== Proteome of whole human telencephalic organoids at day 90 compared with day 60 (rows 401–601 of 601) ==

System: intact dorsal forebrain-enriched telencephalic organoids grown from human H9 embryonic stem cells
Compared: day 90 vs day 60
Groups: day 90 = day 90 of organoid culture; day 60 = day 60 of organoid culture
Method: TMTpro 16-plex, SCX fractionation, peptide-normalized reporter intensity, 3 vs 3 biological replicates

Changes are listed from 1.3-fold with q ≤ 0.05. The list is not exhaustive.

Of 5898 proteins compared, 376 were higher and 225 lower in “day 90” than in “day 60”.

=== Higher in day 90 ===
DIRAS1 (GTP-binding protein Di-Ras1)	1.4-fold, 3/3 agree
TMCC3 (Transmembrane and coiled-coil domain protein 3)	1.4-fold, 3/3 agree
TMEM63B (Mechanosensitive cation channel TMEM63B)	1.4-fold, 3/3 agree
GABRB3 (Gamma-aminobutyric acid receptor subunit beta-3)	1.4-fold, 3/3 agree
BCAN (Brevican core protein)	1.4-fold, 3/3 agree
STK32C (Serine/threonine-protein kinase 32C)	1.4-fold, 3/3 agree
C2CD2L (Phospholipid transfer protein C2CD2L)	1.4-fold, 3/3 agree
IGSF8 (Immunoglobulin superfamily member 8)	1.4-fold, 3/3 agree
SLC35F6 (Solute carrier family 35 member F6)	1.4-fold, 3/3 agree
MAP6 (Microtubule-associated protein 6)	1.4-fold, 3/3 agree
TAOK3 (Serine/threonine-protein kinase TAO3)	1.4-fold, 3/3 agree
GRM2 (Metabotropic glutamate receptor 2)	1.4-fold, 3/3 agree
PAK5 (Serine/threonine-protein kinase PAK 5)	1.4-fold, 3/3 agree
GRIK3 (Glutamate receptor ionotropic, kainate 3)	1.4-fold, 3/3 agree
CDH11 (Cadherin-11)	1.4-fold, 3/3 agree
ATP9A (Probable phospholipid-transporting ATPase IIA)	1.4-fold, 3/3 agree
MINK1 (Misshapen-like kinase 1)	1.4-fold, 3/3 agree
RTN3 (Reticulon-3)	1.4-fold, 3/3 agree
CAPN5 (Calpain-5)	1.4-fold, 3/3 agree
SCD5 (Stearoyl-CoA desaturase 5)	1.4-fold, 3/3 agree
PLCL2 (Inactive phospholipase C-like protein 2)	1.4-fold, 3/3 agree
PIP4K2B (Phosphatidylinositol 5-phosphate 4-kinase type-2 beta)	1.4-fold, 3/3 agree
TANC2 (Protein TANC2)	1.4-fold, 3/3 agree
GPD1L (Glycerol-3-phosphate dehydrogenase 1-like protein)	1.4-fold, 3/3 agree
RAB3A (Ras-related protein Rab-3A)	1.4-fold, 3/3 agree
ADD2 (Beta-adducin)	1.4-fold, 3/3 agree
FAM110B (Protein FAM110B)	1.4-fold, 3/3 agree
GNG2 (Guanine nucleotide-binding protein G(I)/G(S)/G(O) subunit gamma-2)	1.4-fold, 3/3 agree
DLGAP1 (Disks large-associated protein 1)	1.4-fold, 3/3 agree
CD200 (OX-2 membrane glycoprotein)	1.4-fold, 3/3 agree
ATL1 (Atlastin-1)	1.4-fold, 3/3 agree
MTMR2 (Phosphatidylinositol-3,5-bisphosphate 3-phosphatase MTMR2)	1.4-fold, 3/3 agree
DIRAS2 (GTP-binding protein Di-Ras2)	1.4-fold, 3/3 agree
GBA1 (Lysosomal acid glucosylceramidase)	1.4-fold, 3/3 agree
NELL2 (Protein kinase C-binding protein NELL2)	1.4-fold, 3/3 agree
ATP8A1 (Phospholipid-transporting ATPase IA)	1.4-fold, 3/3 agree
SULT4A1 (Sulfotransferase 4A1)	1.4-fold, 3/3 agree
ATAT1 (Alpha-tubulin N-acetyltransferase 1)	1.4-fold, 3/3 agree
CAMK4 (Calcium/calmodulin-dependent protein kinase type IV)	1.4-fold, 3/3 agree
AP3M2 (AP-3 complex subunit mu-2)	1.4-fold, 3/3 agree
NFIX (Nuclear factor 1 X-type)	1.4-fold, 3/3 agree
ABHD14A (Protein ABHD14A)	1.4-fold, 3/3 agree
EPHA3 (Ephrin type-A receptor 3)	1.4-fold, 3/3 agree
CMAS (N-acylneuraminate cytidylyltransferase)	1.4-fold, 3/3 agree
PKIA (cAMP-dependent protein kinase inhibitor alpha)	1.4-fold, 3/3 agree
TMEM35A (Novel acetylcholine receptor chaperone)	1.4-fold, 3/3 agree
HRAS (GTPase HRas)	1.4-fold, 3/3 agree
MRAS (Ras-related protein M-Ras)	1.4-fold, 3/3 agree
EPHX1 (Epoxide hydrolase 1)	1.4-fold, 3/3 agree
IDH3G (Isocitrate dehydrogenase [NAD] subunit gamma, mitochondrial)	1.4-fold, 3/3 agree
SEZ6L2 (Seizure 6-like protein 2)	1.4-fold, 3/3 agree
MAPRE3 (Microtubule-associated protein RP/EB family member 3)	1.4-fold, 3/3 agree
ADD1 (Alpha-adducin)	1.4-fold, 3/3 agree
ARHGAP39 (Rho GTPase-activating protein 39)	1.4-fold, 3/3 agree
PPP2R5A (Serine/threonine-protein phosphatase 2A 56 kDa regulatory subunit alpha isoform)	1.4-fold, 3/3 agree
PPP3CC (Serine/threonine-protein phosphatase 2B catalytic subunit gamma isoform)	1.4-fold, 3/3 agree
PPP3CB (Serine/threonine-protein phosphatase 2B catalytic subunit beta isoform)	1.4-fold, 3/3 agree
UCHL1 (Ubiquitin carboxyl-terminal hydrolase isozyme L1)	1.4-fold, 3/3 agree
CEP170B (Centrosomal protein of 170 kDa protein B)	1.4-fold, 3/3 agree
ACSL4 (Long-chain-fatty-acid--CoA ligase 4)	1.4-fold, 3/3 agree
PCLO (Protein piccolo)	1.4-fold, 3/3 agree
CTNND2 (Catenin delta-2)	1.4-fold, 3/3 agree
PPEF1 (Serine/threonine-protein phosphatase with EF-hands 1)	1.4-fold, 3/3 agree
SNCA (Alpha-synuclein)	1.4-fold, 3/3 agree
SLC25A11 (Mitochondrial 2-oxoglutarate/malate carrier protein)	1.4-fold, 3/3 agree
IDS (Iduronate 2-sulfatase)	1.4-fold, 3/3 agree
NBEA (Neurobeachin)	1.4-fold, 3/3 agree
RELCH (RAB11-binding protein RELCH)	1.4-fold, 3/3 agree
SLC9A6 (Sodium/hydrogen exchanger 6)	1.4-fold, 3/3 agree
SLC25A12 (Electrogenic aspartate/glutamate antiporter SLC25A12, mitochondrial)	1.4-fold, 3/3 agree
KIAA0513 (Uncharacterized protein KIAA0513)	1.4-fold, 3/3 agree
SLC1A4 (Neutral amino acid transporter A)	1.4-fold, 3/3 agree
PTPN5 (Tyrosine-protein phosphatase non-receptor type 5)	1.4-fold, 3/3 agree
STMN3 (Stathmin-3)	1.4-fold, 3/3 agree
NCDN (Neurochondrin)	1.4-fold, 3/3 agree
FAT3 (Protocadherin Fat 3)	1.4-fold, 3/3 agree
TEX2 (Testis-expressed protein 2)	1.4-fold, 3/3 agree
SEPTIN4 (Septin-4)	1.4-fold, 3/3 agree
WASF1 (Actin-binding protein WASF1)	1.4-fold, 3/3 agree
SLC16A2 (Monocarboxylate transporter 8)	1.4-fold, 3/3 agree
GNA11 (Guanine nucleotide-binding protein subunit alpha-11)	1.4-fold, 3/3 agree
SESTD1 (SEC14 domain and spectrin repeat-containing protein 1)	1.4-fold, 3/3 agree
RUNDC3A (RUN domain-containing protein 3A)	1.4-fold, 3/3 agree
SYBU (Syntabulin)	1.4-fold, 3/3 agree
PPP2R5E (Serine/threonine-protein phosphatase 2A 56 kDa regulatory subunit epsilon isoform)	1.4-fold, 3/3 agree
GAREM1 (GRB2-associated and regulator of MAPK protein 1)	1.4-fold, 3/3 agree
CRMP1 (Dihydropyrimidinase-related protein 1)	1.4-fold, 3/3 agree
CLU (Clusterin)	1.4-fold, 3/3 agree
SBF2 (Myotubularin-related protein 13)	1.4-fold, 3/3 agree
TRIM9 (E3 ubiquitin-protein ligase TRIM9)	1.4-fold, 3/3 agree
CLCN4 (H(+)/Cl(-) exchange transporter 4)	1.4-fold, 3/3 agree
LETM1 (Mitochondrial proton/calcium exchanger protein)	1.4-fold, 3/3 agree
AGAP3 (Arf-GAP with GTPase, ANK repeat and PH domain-containing protein 3)	1.4-fold, 3/3 agree
KBTBD11 (Kelch repeat and BTB domain-containing protein 11)	1.4-fold, 3/3 agree
PEX1 (Peroxisomal ATPase PEX1)	1.4-fold, 3/3 agree
NPTN (Neuroplastin)	1.4-fold, 3/3 agree
NIPSNAP3A (Protein NipSnap homolog 3A)	1.4-fold, 3/3 agree
NEGR1 (Neuronal growth regulator 1)	1.4-fold, 3/3 agree
GSK3A (Glycogen synthase kinase-3 alpha)	1.4-fold, 3/3 agree
ACYP2 (Acylphosphatase-2)	1.3-fold, 3/3 agree
SYT11 (Synaptotagmin-11)	1.3-fold, 3/3 agree
PRKACA (cAMP-dependent protein kinase catalytic subunit alpha)	1.3-fold, 3/3 agree
CORO1A (Coronin-1A)	1.3-fold, 3/3 agree
TRIO (Triple functional domain protein)	1.3-fold, 3/3 agree
TTYH3 (Protein tweety homolog 3)	1.3-fold, 3/3 agree
SYT1 (Synaptotagmin-1)	1.3-fold, 3/3 agree
CAMSAP3 (Calmodulin-regulated spectrin-associated protein 3)	1.3-fold, 3/3 agree
ATP6V0D1 (V-type proton ATPase subunit d 1)	1.3-fold, 3/3 agree
NRXN1 (Neurexin-1)	1.3-fold, 3/3 agree
SYNM (Synemin)	1.3-fold, 3/3 agree
TIMP3 (Metalloproteinase inhibitor 3)	1.3-fold, 3/3 agree
PLBD2 (Putative phospholipase B-like 2)	1.3-fold, 3/3 agree
GABRA3 (Gamma-aminobutyric acid receptor subunit alpha-3)	1.3-fold, 3/3 agree
MARCKSL1 (MARCKS-related protein)	1.3-fold, 3/3 agree
AGTPBP1 (Cytosolic carboxypeptidase 1)	1.3-fold, 3/3 agree
TMOD2 (Tropomodulin-2)	1.3-fold, 3/3 agree
SEPTIN5 (Septin-5)	1.3-fold, 3/3 agree
UBE3C (Ubiquitin-protein ligase E3C)	1.3-fold, 3/3 agree
IGSF21 (Immunoglobulin superfamily member 21)	1.3-fold, 3/3 agree
NNT (NAD(P) transhydrogenase, mitochondrial)	1.3-fold, 3/3 agree
CSPG5 (Chondroitin sulfate proteoglycan 5)	1.3-fold, 3/3 agree
SPTBN1 (Spectrin beta chain, non-erythrocytic 1)	1.3-fold, 3/3 agree
SMPD3 (Sphingomyelin phosphodiesterase 3)	1.3-fold, 3/3 agree
SNX25 (Sorting nexin-25)	1.3-fold, 3/3 agree
DAAM1 (Disheveled-associated activator of morphogenesis 1)	1.3-fold, 3/3 agree
PPM1E (Protein phosphatase 1E)	1.3-fold, 3/3 agree
TUBB3 (Tubulin beta-3 chain)	1.3-fold, 3/3 agree
SEPTIN6 (Septin-6)	1.3-fold, 3/3 agree
TRIM46 (Tripartite motif-containing protein 46)	1.3-fold, 3/3 agree
ROBO1 (Roundabout homolog 1)	1.3-fold, 3/3 agree
PPFIA2 (Liprin-alpha-2)	1.3-fold, 3/3 agree
CHRDL1 (Chordin-like protein 1)	1.3-fold, 3/3 agree
AKAP12 (A-kinase anchor protein 12)	1.3-fold, 3/3 agree
RTN4 (Reticulon-4)	1.3-fold, 3/3 agree
ATP6V0A1 (V-type proton ATPase 116 kDa subunit a 1)	1.3-fold, 3/3 agree
KIF2A (Kinesin-like protein KIF2A)	1.3-fold, 3/3 agree
ARHGEF10L (Rho guanine nucleotide exchange factor 10-like protein)	1.3-fold, 3/3 agree
NCAN (Neurocan core protein)	1.3-fold, 3/3 agree
SERPINE2 (Glia-derived nexin)	1.3-fold, 3/3 agree
VGF (Neurosecretory protein VGF)	1.3-fold, 3/3 agree
ATP6V1H (V-type proton ATPase subunit H)	1.3-fold, 3/3 agree
USP35 (Ubiquitin carboxyl-terminal hydrolase 35)	1.3-fold, 3/3 agree
PRKCG (Protein kinase C gamma type)	1.3-fold, 3/3 agree
CLCN6 (H(+)/Cl(-) exchange transporter 6)	1.3-fold, 3/3 agree
LPIN2 (Phosphatidate phosphatase LPIN2)	1.3-fold, 3/3 agree
OSTF1 (Osteoclast-stimulating factor 1)	1.3-fold, 3/3 agree
LETMD1 (LETM1 domain-containing protein 1)	1.3-fold, 3/3 agree
SERINC1 (Serine incorporator 1)	1.3-fold, 3/3 agree
NCEH1 (Neutral cholesterol ester hydrolase 1)	1.3-fold, 3/3 agree
FBXL2 (F-box/LRR-repeat protein 2)	1.3-fold, 3/3 agree
STX7 (Syntaxin-7)	1.3-fold, 3/3 agree
PREP (Prolyl endopeptidase)	1.3-fold, 3/3 agree
MBLAC2 (Acyl-coenzyme A thioesterase MBLAC2)	1.3-fold, 3/3 agree
NHERF2 (Na(+)/H(+) exchange regulatory cofactor NHE-RF2)	1.3-fold, 3/3 agree
NAPB (Beta-soluble NSF attachment protein)	1.3-fold, 3/3 agree
FSD1L (FSD1-like protein)	1.3-fold, 3/3 agree
ATP8A2 (Phospholipid-transporting ATPase IB)	1.3-fold, 3/3 agree
TMEFF1 (Tomoregulin-1)	1.3-fold, 3/3 agree
MTRES1 (Mitochondrial transcription rescue factor 1)	1.3-fold, 3/3 agree
LRRC7 (Leucine-rich repeat-containing protein 7)	1.3-fold, 3/3 agree
CAMK2G (Calcium/calmodulin-dependent protein kinase type II subunit gamma)	1.3-fold, 3/3 agree
CST3 (Cystatin-C)	1.3-fold, 3/3 agree
GRIN2B (Glutamate receptor ionotropic, NMDA 2B)	1.3-fold, 3/3 agree
RAB22A (Ras-related protein Rab-22A)	1.3-fold, 3/3 agree
STX6 (Syntaxin-6)	1.3-fold, 3/3 agree
ARG2 (Arginase-2, mitochondrial)	1.3-fold, 3/3 agree
PCDH19 (Protocadherin-19)	1.3-fold, 3/3 agree
PPFIA3 (Liprin-alpha-3)	1.3-fold, 3/3 agree
B4GALT3 (Beta-1,4-galactosyltransferase 3)	1.3-fold, 3/3 agree
VPS37D (Vacuolar protein sorting-associated protein 37D)	1.3-fold, 3/3 agree
CD47 (Leukocyte surface antigen CD47)	1.3-fold, 3/3 agree
UQCR10 (Cytochrome b-c1 complex subunit 9)	1.3-fold, 3/3 agree
SPOCK1 (Testican-1)	1.3-fold, 3/3 agree
PGM2L1 (Glucose 1,6-bisphosphate synthase)	1.3-fold, 3/3 agree
CTNNA2 (Catenin alpha-2)	1.3-fold, 3/3 agree
XKR7 (XK-related protein 7)	1.3-fold, 3/3 agree

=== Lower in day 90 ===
POLD1 (DNA polymerase delta catalytic subunit)	1.3-fold, 3/3 agree
UTP23 (rRNA-processing protein UTP23 homolog)	1.3-fold, 3/3 agree
ECI1 (Enoyl-CoA delta isomerase 1, mitochondrial)	1.3-fold, 3/3 agree
BTF3 (Transcription factor BTF3)	1.3-fold, 3/3 agree
NOL8 (Nucleolar protein 8)	1.3-fold, 3/3 agree
SPAG7 (Sperm-associated antigen 7)	1.3-fold, 3/3 agree
IRF2BP2 (Interferon regulatory factor 2-binding protein 2)	1.3-fold, 3/3 agree
ITGA2 (Integrin alpha-2)	1.3-fold, 3/3 agree
MYO6 (Unconventional myosin-VI)	1.3-fold, 3/3 agree
EFNB1 (Ephrin-B1)	1.3-fold, 3/3 agree
CHAF1B (Chromatin assembly factor 1 subunit B)	1.3-fold, 3/3 agree
LMNB1 (Lamin-B1)	1.3-fold, 3/3 agree
ASF1A (Histone chaperone ASF1A)	1.3-fold, 3/3 agree
SARNP (SAP domain-containing ribonucleoprotein)	1.3-fold, 3/3 agree
EPB41 (Protein 4.1)	1.3-fold, 3/3 agree
GOLGA4 (Golgin subfamily A member 4)	1.3-fold, 3/3 agree
WDR73 (Integrator complex assembly factor WDR73)	1.3-fold, 3/3 agree
RNF181 (E3 ubiquitin-protein ligase RNF181)	1.3-fold, 3/3 agree
PHF5A (PHD finger-like domain-containing protein 5A)	1.3-fold, 3/3 agree
PAK4 (Serine/threonine-protein kinase PAK 4)	1.3-fold, 3/3 agree
CIP2A (Protein CIP2A)	1.3-fold, 3/3 agree
PHLPP1 (PH domain leucine-rich repeat-containing protein phosphatase 1)	1.3-fold, 3/3 agree
MAT2A (S-adenosylmethionine synthase isoform type-2)	1.3-fold, 3/3 agree
DCC (Netrin receptor DCC)	1.3-fold, 3/3 agree
RPS6KA1 (Ribosomal protein S6 kinase alpha-1)	1.3-fold, 3/3 agree